aurkb (Aurora kinase B) in Danio rerio

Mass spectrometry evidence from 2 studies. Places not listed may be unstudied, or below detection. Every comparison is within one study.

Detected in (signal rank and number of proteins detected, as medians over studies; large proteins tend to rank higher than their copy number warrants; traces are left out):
* embryo: #2200 of 3800 (1 study)
* PAC2 cells: #3500 of 6400 (1 study)

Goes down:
* zebrafish PAC2 embryonic cell line cultured cells; day 14 (stationary phase) vs day 8 (exponential phase): 4.5x (n=4)
* zebrafish PAC2 embryonic cell line cultured cells; day 18 (early stationary phase) vs day 7 (mid-exponential phase): 5.1x (n=3)